# Elongator complex protein 1 (IKI3) in Saccharomyces cerevisiae

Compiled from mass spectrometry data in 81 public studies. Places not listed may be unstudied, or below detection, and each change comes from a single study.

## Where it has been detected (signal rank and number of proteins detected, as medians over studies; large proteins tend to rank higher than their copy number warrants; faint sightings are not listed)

  cultured cells; #850 of 3200 (74 studies, middle half 590 to 1200)

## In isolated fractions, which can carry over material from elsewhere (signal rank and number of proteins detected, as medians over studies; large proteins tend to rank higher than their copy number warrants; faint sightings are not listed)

  cultured cells, ribosomes; #200 of 1900 (1 study)
  cultured cells, soluble fraction; #460 of 2700 (1 study)
  cultured cells, 78,000 g pellet; #490 of 2800 (1 study)
  cultured cells, nucleus; #550 of 3400 (1 study)
  cultured cells, chromatin; #660 of 4300 (2 studies, 600 to 720)
  cultured cells, crude membranes; #660 of 3500 (1 study)
  cultured cells, cytosol; #590 of 2600 (1 study)
  cultured cells, insoluble fraction; #680 of 3200 (2 studies, 570 to 790)
  cultured cells, vacuolar membrane; #690 of 2600 (1 study)
  cultured cells, 24,000 g pellet; #850 of 3400 (1 study)
  cultured cells, 12,000 g pellet; #1100 of 3600 (1 study)

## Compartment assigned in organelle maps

  cytosol; yeast cells

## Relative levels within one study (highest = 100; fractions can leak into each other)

  fractions of cultured cells: whole 100, crude membranes 66, carbonate-washed membranes 37, ER membranes, Rtn1 immunoisolation 32
  fractions of cultured cells: cytosol 100, 78,000 g pellet 96, 24,000 g pellet 61, 1,000 g pellet 49, down to 6,000 g pellet 42

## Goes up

  sucrose gradient fractions of formaldehyde-crosslinked cytoplasmic extracts from Saccharomyces cerevisiae BY4741 cells; 0.45 mM H2O2 (15 min) vs untreated, monosome fraction: 2.5× (n=4)
  Saccharomyces cerevisiae cells; 2 h recovery vs YPE growth, wild type: 1.6× (n=3)

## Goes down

  Saccharomyces cerevisiae chemostat cultures at dilution rate 0.2 per hour; nitrogen limitation (C/N 50) vs carbon limitation: 1.4× (n=2)

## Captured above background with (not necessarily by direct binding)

  anti-GFP pull-downs from rapamycin-treated Saccharomyces cerevisiae cells; eGFP-Atg8 pull-down vs untagged control: 2.5× (n=4)

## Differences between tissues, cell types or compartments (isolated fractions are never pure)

  high-speed sedimentation fractions of cross-linked lysate of Saccharomyces cerevisiae cells expressing Myc-tagged Tpk3; pellet vs supernatant fraction, unstressed: 2.6× lower (n=3)
  Saccharomyces cerevisiae cells expressing Elo3 bait grown in SCD complete medium; Elo3-isolated ER membranes vs whole cell lysate: 2.5× lower (n=3)
  Saccharomyces cerevisiae cells expressing Rtn1 bait grown in SCD complete medium; Rtn1-isolated ER membranes vs whole cell lysate: 2.5× lower (n=3)

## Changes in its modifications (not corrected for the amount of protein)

  S218 phosphorylation (Q06706): Saccharomyces cerevisiae cells grown in synthetic dextrose complete medium; rapamycin for 1 h vs untreated, in npr1 deletion cells: 1.9× lower (n=3)
  S218 phosphorylation (Q06706): Saccharomyces cerevisiae wild-type cells grown in synthetic dextrose complete medium; nitrogen starvation vs exponential growth, wild type: 1.7× lower (n=6)